## SPR (Sepiapterin reductase), Homo sapiens (entries 1 to 275 of 826)

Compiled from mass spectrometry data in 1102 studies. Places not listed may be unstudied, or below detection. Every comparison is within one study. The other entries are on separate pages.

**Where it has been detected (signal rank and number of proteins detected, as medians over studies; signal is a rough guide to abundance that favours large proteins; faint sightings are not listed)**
  patient-derived tumoroids [rank 110 of 6600 (1 study)]
  prostate tumor orthograft (Homo sapiens with Mus musculus) [rank 150 of 3000 (1 study)]
  mammary xenograft tumor (Homo sapiens with Mus musculus) [rank 310 of 8100 (1 study)]
  2-cell embryo [rank 300 of 6100 (1 study)]
  germinal vesicle oocytes [rank 310 of 6000 (1 study)]
  jejunal enterocytes [rank 370 of 6200 (1 study)]
  jejunal mucosa [rank 400 of 6400 (1 study)]
  adrenal medulla [rank 300 of 2400 (1 study)]
  AsPC-1 cells [rank 440 of 4000 (3 studies, 430 to 750)]
  jejunal enteroids [rank 590 of 6700 (1 study)]
  LS1034 cells [rank 640 of 7900 (1 study)]
  blastocyst [rank 570 of 5800 (1 study)]
  prostate cancer organoids [rank 640 of 7100 (1 study)]
  A549 cells (Homo sapiens with Influenza B virus) [rank 560 of 5300 (1 study)]
  anterior lens capsule [rank 570 of 5500 (1 study)]
  hepatocytes [rank 490 of 3500 (7 studies, 410 to 790)]
  articular chondrocytes [rank 710 of 7200 (1 study)]
  primary hepatocytes [rank 600 of 4900 (3 studies, 560 to 990)]
  left ventricle [rank 610 of 5000 (5 studies, 570 to 1100)]
  HepaRG cells [rank 410 of 2200 (3 studies, 370 to 590)]
  OE19 cells [rank 500 of 3200 (1 study)]
  pancreatic cancer cell lines [rank 540 of 3500 (1 study)]
  A549 cells [rank 720 of 6200 (31 studies, middle half 620 to 800)]
  KM12C cells [rank 780 of 6800 (1 study)]
  left atrium [rank 690 of 5300 (1 study)]
  adrenal gland [rank 750 of 6300 (3 studies, 670 to 820)]
  semen [rank 400 of 1800 (1 study)]
  pancreas [rank 580 of 3600 (6 studies, 400 to 1900)]
  A549 cells (Homo sapiens with Severe acute respiratory syndrome coronavirus 2) [rank 620 of 4100 (4 studies, 430 to 820)]
  A549 cells (Homo sapiens with Influenza A virus) [rank 820 of 7100 (4 studies, 480 to 2300)]
  LS180 cells [rank 1000 of 11000 (1 study)]
  right atrium [rank 710 of 5200 (2 studies, 670 to 740)]
  NCI-H2030 cells [rank 740 of 5600 (2 studies, 710 to 770)]
  colon cancer cells [rank 770 of 6100 (1 study)]
  left ventricle myocardium [rank 510 of 2700 (3 studies, 340 to 520)]
  liver metastasis [rank 850 of 7000 (1 study)]
  liver [rank 700 of 4700 (21 studies, middle half 610 to 890)]
  A549 cells (Homo sapiens with Simian adenovirus Y25 with Severe acute respiratory syndrome coronavirus 2) [rank 820 of 6400 (1 study)]
  oocytes [rank 450 of 1900 (1 study)]
  EA.hy926 cells [rank 910 of 7900 (2 studies, 890 to 930)]
  Caco-2 cells [rank 730 of 4500 (7 studies, 370 to 2300)]
  right ventricle myocardium [rank 560 of 2600 (1 study)]
  hepatocyte spheroids [rank 610 of 3200 (3 studies, 580 to 850)]
  pancreatic ductal adenocarcinoma xenograft (Homo sapiens with Mus musculus) [rank 580 of 2800 (1 study)]
  mitral valve [rank 600 of 3000 (1 study)]
  LS174T cells [rank 760 of 4700 (2 studies, 450 to 1100)]
  bone marrow plasma cells [rank 700 of 3900 (1 study)]
  HepAD38 cells [rank 740 of 4400 (1 study)]
  interventricular septum [rank 830 of 5400 (1 study)]
  dorsolateral prefrontal cortex [rank 600 of 2800 (1 study)]
  kidney tubulointerstitium [rank 930 of 6800 (1 study)]
  intestinal epithelial cell monolayers [rank 840 of 5500 (1 study)]
  SW1463 cells [rank 1100 of 8600 (1 study)]
  RMG-1 cells [rank 600 of 2500 (1 study)]
  seminal plasma [rank 330 of 780 (1 study)]
  synovial fibroblasts [rank 920 of 6000 (1 study)]
  kidney [rank 660 of 3000 (9 studies, middle half 500 to 1100)]
  Calu-3 cells (Homo sapiens with Severe acute respiratory syndrome coronavirus 2) [rank 1000 of 7400 (4 studies, 810 to 2200)]
  SK-BR-3 cells [rank 910 of 5600 (3 studies, 280 to 1400)]
  lung adenocarcinoma cells [rank 1000 of 7100 (2 studies, 940 to 1100)]
  low-grade serous ovarian carcinoma cell lines [rank 900 of 5500 (1 study)]
  bile [rank 550 of 2000 (2 studies, 270 to 830)]
  kidney cortex [rank 830 of 4600 (2 studies, 640 to 1000)]
  exocrine pancreas [rank 940 of 5800 (2 studies, 560 to 1300)]
  Panc 10.05 cells [rank 910 of 5500 (1 study)]
  A549 cells (Homo sapiens with Human adenovirus C serotype 5) [rank 930 of 5600 (1 study)]
  myocardium [rank 660 of 2800 (1 study)]
  Calu-3 cells [rank 1100 of 7400 (2 studies, 1000 to 1200)]
  UPMM2 cells [rank 690 of 3000 (1 study)]
  heart left ventricle [rank 720 of 3100 (5 studies, 450 to 1300)]
  TT cells [rank 1200 of 8100 (1 study)]
  Caco-2 cells (Homo sapiens with Severe acute respiratory syndrome coronavirus 2) [rank 920 of 5100 (4 studies, 660 to 1600)]
  SK-MEL-2 cells [rank 1000 of 6600 (1 study)]
  Huh1 cells [rank 990 of 5900 (2 studies, 840 to 1100)]
  HUVEC-CS cells [rank 1000 of 5900 (1 study)]
  H4 neuroglioma cells [rank 760 of 3500 (1 study)]
  endometrium [rank 820 of 4000 (1 study)]
  MCF7 cells [rank 860 of 4200 (37 studies, middle half 700 to 1100)]
  adipocytes [rank 810 of 3700 (2 studies, 750 to 880)]
  SiHa cells [rank 510 of 1400 (1 study)]
  soleus muscle [rank 920 of 4700 (2 studies, 830 to 1000)]
  ABC-1 cells [rank 770 of 3300 (1 study)]
  paraganglioma [rank 790 of 3500 (1 study)]
  22Rv1 cells [rank 970 of 5100 (8 studies, middle half 880 to 1500)]
  colorectal cancer organoids [rank 930 of 4600 (4 studies, 470 to 1300)]
  skin organoid epidermis [rank 1200 of 7100 (1 study)]
  A549-hACE2 cells [rank 1100 of 6700 (1 study)]
  air-liquid interface bronchial epithelial cultures (Homo sapiens with Rhinovirus C) [rank 610 of 1900 (1 study)]
  sperm [rank 880 of 4000 (7 studies, 640 to 2300)]
  breast tumor [rank 900 of 4100 (7 studies, 480 to 1300)]
  infrarenal aorta [rank 680 of 2300 (1 study)]
  endothelial colony forming cells [rank 1300 of 8300 (1 study)]
  A549-hACE2 cells (Homo sapiens with Severe acute respiratory syndrome coronavirus 2) [rank 1200 of 6700 (1 study)]
  SW48 cells [rank 820 of 3400 (1 study)]
  VCaP cells [rank 1100 of 6300 (2 studies, 930 to 1300)]
  NCI-H292 cells [rank 640 of 2000 (1 study)]
  prostate [rank 720 of 2500 (3 studies, 510 to 1400)]
  pancreatic neuroendocrine neoplasm [rank 1200 of 7000 (1 study)]
  liver microtissues [rank 520 of 1300 (1 study)]
  1321N1 cells [rank 1500 of 11000 (1 study)]
  kidney tubules [rank 1000 of 5000 (1 study)]
  microglia [rank 1200 of 7200 (1 study)]
  A549-ACE2 cells (Homo sapiens with Severe acute respiratory syndrome-related coronavirus) [rank 1100 of 5700 (1 study)]
  cultured cancer cells [rank 1300 of 8300 (1 study)]
  pancreatic stroma [rank 1100 of 5300 (1 study)]
  HEL cells [rank 1100 of 5500 (1 study)]
  Panc-1 cells [rank 1100 of 5600 (8 studies, middle half 920 to 1200)]
  MDA-MB-231-LM2 cells [rank 1100 of 5600 (1 study)]
  HEK293T cells (Homo sapiens with Severe acute respiratory syndrome coronavirus 2) [rank 1100 of 5200 (1 study)]
  HepG2 cells [rank 1100 of 5800 (21 studies, middle half 850 to 1400)]
  UPMM3 cells [rank 840 of 3200 (1 study)]
  GP2d cells [rank 1200 of 6200 (1 study)]
  H292 cells [rank 610 of 1700 (1 study)]
  MNT-1 cells [rank 1100 of 5800 (2 studies, 1100 to 1200)]
  MKN cells [rank 710 of 2200 (1 study)]
  A431 cells [rank 1200 of 6200 (4 studies, 840 to 1800)]
  liver spheroids [rank 920 of 3700 (2 studies, 660 to 1200)]
  SaOS-2 cells [rank 1100 of 5400 (2 studies, 1000 to 1200)]
  BT-474 cells [rank 1200 of 5800 (4 studies, 840 to 1600)]
  ovarian tumor [rank 1300 of 7300 (3 studies, 1200 to 1400)]
  H1792 cells [rank 830 of 2900 (1 study)]
  RKO cells [rank 1100 of 5200 (9 studies, middle half 1000 to 1500)]
  SK-MEL-28 cells [rank 1300 of 7000 (2 studies, 1200 to 1400)]
  iPSC-derived macrophages [rank 1100 of 5300 (3 studies, 660 to 1300)]
  U2OS cells [rank 1100 of 4800 (18 studies, middle half 780 to 1300)]
  intestinal organoid monolayers (Homo sapiens with microbial community) [rank 1300 of 6300 (1 study)]
  OE33 cells [rank 1100 of 4600 (2 studies, 1000 to 1100)]
  DLD-1 cells [rank 1000 of 4200 (8 studies, middle half 910 to 1100)]
  NCI-H1650 cells [rank 910 of 3300 (1 study)]
  seminal vesicle [rank 680 of 1800 (1 study)]
  cartilage chondrocytes [rank 880 of 3100 (1 study)]
  rectal cancer [rank 1000 of 4000 (1 study)]
  colorectal adenoma [rank 1100 of 5200 (2 studies, 630 to 1700)]
  H1299 cells [rank 1400 of 7300 (3 studies, 620 to 1400)]
  cancer cell lines [rank 1300 of 6900 (2 studies, 1100 to 1500)]
  HCCLM3 cells [rank 1200 of 5800 (1 study)]
  Huh7 cells [rank 1400 of 7200 (11 studies, middle half 1100 to 1800)]
  Huh-7 Lunet cells [rank 830 of 2700 (1 study)]
  NCI-H660 cells [rank 1600 of 9500 (1 study)]
  colorectal tumor [rank 1000 of 4000 (5 studies, 780 to 1400)]
  HCT116 cells [rank 1200 of 5100 (34 studies, middle half 900 to 1400)]
  pancreatic islets [rank 1100 of 4700 (3 studies, 660 to 1900)]
  DU145 cells [rank 1300 of 6200 (2 studies, 1200 to 1400)]
  PSN1 cells [rank 1600 of 8900 (1 study)]
  NUGC cells [rank 780 of 2200 (1 study)]
  HT-29 cells [rank 1400 of 7100 (6 studies, 1100 to 3700)]
  C3A cells [rank 980 of 3400 (1 study)]
  HCT-15 cells [rank 1300 of 5900 (2 studies, 770 to 1800)]
  epithelial cells [rank 900 of 2900 (1 study)]
  renal proximal tubular epithelial cells (Homo sapiens with BK polyomavirus) [rank 1500 of 7500 (1 study)]
  gastric tumor tissue [rank 650 of 1500 (1 study)]
  NCI-H23 cells [rank 1200 of 5400 (2 studies, 910 to 1600)]
  small airway [rank 870 of 2600 (1 study)]
  NCI-H929 cells [rank 1600 of 8500 (1 study)]
  colon goblet cells [rank 1400 of 6800 (1 study)]
  renal proximal tubular epithelial cells [rank 1500 of 7500 (1 study)]
  triple-negative breast cancer cells [rank 810 of 2300 (1 study)]
  A-498 cells [rank 1200 of 5300 (2 studies, 1200 to 1300)]
  KM12SM cells [rank 1400 of 6700 (1 study)]
  HFFF2 cells (Homo sapiens with Human betaherpesvirus 5) [rank 1400 of 6800 (1 study)]
  SW480 cells [rank 1400 of 6500 (9 studies, middle half 1200 to 1600)]
  honeycomb cyst airway [rank 1000 of 3500 (1 study)]
  metastatic pancreatic ductal adenocarcinoma tumor [rank 1400 of 7000 (1 study)]
  craniopharyngioma [rank 1300 of 5300 (1 study)]
  PC-3 cells [rank 1300 of 5800 (10 studies, middle half 990 to 1600)]
  colon [rank 1200 of 4300 (9 studies, middle half 1000 to 1200)]
  AGS cells [rank 1300 of 5300 (3 studies, 1100 to 1300)]
  cardiac endothelial cells [rank 1600 of 8400 (1 study)]
  Hs68 cells [rank 600 of 1200 (1 study)]
  substantia nigra [rank 1300 of 5000 (2 studies)]
  thoracic aorta [rank 1500 of 6800 (1 study)]
  right atrial appendage [rank 1100 of 3900 (1 study)]
  MIA PaCa-2 cells [rank 1300 of 5100 (13 studies, middle half 980 to 1400)]
  lung airway cells [rank 700 of 1500 (1 study)]
  enteroids [rank 1400 of 6300 (1 study)]
  carotid artery [rank 840 of 2200 (1 study)]
  H441 cells [rank 1600 of 7700 (2 studies, 1400 to 1800)]
  UPMD2 cells [rank 1000 of 3200 (1 study)]
  aortic valve [rank 1100 of 3800 (1 study)]
  retinal pigment epithelium [rank 1500 of 7100 (1 study)]
  skeletal muscle fibers [rank 850 of 2200 (3 studies, 650 to 1100)]
  NCI-H1568 cells [rank 1600 of 7200 (1 study)]
  dermal microvascular endothelial cells [rank 1500 of 6700 (2 studies, 860 to 2100)]
  MDA-MB-468 cells [rank 1400 of 5600 (5 studies, 1200 to 1700)]
  COR-L24 cells [rank 1700 of 8500 (1 study)]
  pancreatic cancer cells [rank 1500 of 6300 (3 studies, 660 to 2100)]
  gastric cancer cell lines [rank 1600 of 7500 (1 study)]
  chorionic villi [rank 730 of 1500 (1 study)]
  giant cell tumor of bone cells [rank 1600 of 7000 (1 study)]
  BT-20 cells [rank 1500 of 6000 (2 studies, 1000 to 1900)]
  heart [rank 990 of 2800 (5 studies, 540 to 1600)]
  RCC4 cells [rank 1500 of 6300 (1 study)]
  MCF10A cells [rank 1500 of 6000 (8 studies, middle half 1200 to 1900)]
  fibroblasts (Homo sapiens with human cytomegalovirus) [rank 1500 of 6600 (1 study)]
  medulla oblongata [rank 1000 of 2900 (1 study)]
  esophagus [rank 1500 of 5800 (3 studies, 1400 to 2100)]
  hepatocyte-like cells [rank 1100 of 3300 (1 study)]
  Hs 766T cells [rank 940 of 2400 (2 studies, 920 to 950)]
  iris [rank 1000 of 2800 (1 study)]
  OMM2.5 cells [rank 1100 of 3400 (1 study)]
  colon mucosa [rank 1200 of 3700 (4 studies, 780 to 1500)]
  mammary gland [rank 600 of 950 (1 study)]
  SK-MEL-147 cells [rank 1700 of 8000 (1 study)]
  SW620 cells [rank 1400 of 5000 (6 studies, 950 to 1700)]
  femoral artery [rank 1200 of 3600 (1 study)]
  Hs 578T cells [rank 1400 of 5500 (1 study)]
  lung endothelial cells [rank 1800 of 8500 (1 study)]
  LM3 cells [rank 1400 of 5300 (1 study)]
  prostate cancer cells [rank 1800 of 8400 (2 studies, 1700 to 1900)]
  EBC-1 cells [rank 1400 of 5000 (2 studies, 1200 to 1600)]
  mature monocyte-derived dendritic cells [rank 1200 of 3800 (1 study)]
  organotypic epidermis [rank 1600 of 6700 (1 study)]
  liver endothelial cells [rank 1800 of 8400 (1 study)]
  RERF-LC-KJ cells [rank 1100 of 3300 (1 study)]
  skeletal muscle [rank 920 of 2100 (12 studies, middle half 780 to 1000)]
  T24 cells [rank 1300 of 4400 (4 studies, 970 to 2500)]
  white matter [rank 1500 of 5200 (2 studies, 1100 to 1800)]
  kidney endothelial cells [rank 1900 of 8500 (1 study)]
  H4 cells [rank 1400 of 5100 (1 study)]
  KYSE-270 cells [rank 1800 of 8300 (1 study)]
  urinary bladder [rank 1100 of 3100 (2 studies, 1000 to 1200)]
  OVSAHO cells [rank 1400 of 5000 (1 study)]
  MKN45 cells [rank 1000 of 2400 (1 study)]
  ACHN cells [rank 1200 of 3400 (1 study)]
  LNCaP cells [rank 1400 of 5000 (8 studies, middle half 1300 to 1700)]
  SK-HEP-1 cells [rank 1200 of 3600 (1 study)]
  Kasumi-1 cells [rank 1400 of 4500 (3 studies, 740 to 2300)]
  blood outgrowth endothelial cells [rank 1900 of 8300 (1 study)]
  MKL-1 cells (Homo sapiens with Merkel cell polyomavirus) [rank 1300 of 3900 (1 study)]
  lung tumor [rank 1400 of 4700 (5 studies, 1100 to 1500)]
  olfactory mucosa [rank 1200 of 3300 (1 study)]
  Huh7 cells (Homo sapiens with SARS coronavirus) [rank 1700 of 6500 (1 study)]
  left atrial appendage [rank 970 of 2200 (1 study)]
  glomeruli [rank 1300 of 3800 (2 studies, 750 to 1800)]
  OECM-1 cells [rank 1700 of 6700 (1 study)]
  duodenum [rank 810 of 1500 (1 study)]
  T47D cells [rank 1400 of 4300 (8 studies, middle half 890 to 1800)]
  SNU-C5 cells (Homo sapiens with Escherichia coli) [rank 2000 of 9100 (1 study)]
  blood [rank 650 of 950 (1 study)]
  NCI-H1975 cells [rank 1600 of 5500 (2 studies, 1200 to 2000)]
  Caki-2 cells [rank 1200 of 3300 (1 study)]
  CA1 region of hippocampus [rank 1600 of 5300 (1 study)]
  cervical squamous cell carcinoma cells [rank 1700 of 6300 (1 study)]
  visceral adipose tissue [rank 1000 of 2300 (3 studies, 570 to 1500)]
  intrahepatic cholangiocarcinoma cell lines [rank 1100 of 2700 (1 study)]
  colon submucosa/wall [rank 1200 of 3000 (1 study)]
  thyroid [rank 950 of 1900 (3 studies, 700 to 1100)]
  PL45 cells [rank 1100 of 2500 (1 study)]
  nasal epithelium ALI culture (Homo sapiens with Severe acute respiratory syndrome coronavirus 2) [rank 1400 of 4300 (1 study)]
  A431/CCKBR cells [rank 1300 of 3500 (1 study)]
  lung microvascular endothelial cells [rank 1500 of 4600 (1 study)]
  bladder cancer cell lines [rank 1500 of 4900 (1 study)]
  H1944 cells [rank 1100 of 2700 (1 study)]
  LX-2 cells [rank 1900 of 7300 (2 studies, 1600 to 2300)]
  nasal epithelium ALI culture [rank 1500 of 4300 (1 study)]
  tubulointerstitium [rank 800 of 1300 (1 study)]
  subcutaneous adipose tissue [rank 1400 of 3900 (3 studies, 600 to 1900)]
  DAOY cells [rank 1700 of 5900 (2 studies, 1200 to 2200)]
  A549-ACE2 cells (Homo sapiens with Severe acute respiratory syndrome coronavirus 2) [rank 1700 of 5700 (3 studies, 1100 to 2700)]
  A2780 cells [rank 1800 of 6100 (4 studies, 730 to 2600)]
  BxPC-3 cells [rank 1300 of 3300 (3 studies, 1300 to 1500)]
  cultured adipocytes [rank 1700 of 6000 (1 study)]
  gingival fibroblasts (Homo sapiens with Human alphaherpesvirus 1) [rank 1600 of 5200 (1 study)]
  lung [rank 1600 of 4700 (7 studies, 1100 to 2000)]
  Patu-T cells [rank 1200 of 2800 (1 study)]
  GAMG cells [rank 1900 of 7000 (2 studies, 1700 to 2100)]
  dermal lymphatic endothelial cells [rank 1500 of 4600 (1 study)]
  mammary epithelial and breast cancer cell lines [rank 1500 of 4300 (1 study)]
  pancreatic stellate cells [rank 1500 of 4200 (1 study)]
  LGG275 astrocytoma cells [rank 1700 of 5300 (1 study)]
  Capan-2 cells [rank 1100 of 2400 (3 studies, 900 to 1500)]
  macrophages [rank 1400 of 3600 (2 studies, 980 to 1800)]
  melanoma [rank 2000 of 7300 (3 studies, 1400 to 2500)]
  podocytes [rank 1100 of 2400 (1 study)]
  BLM cells [rank 2000 of 7700 (1 study)]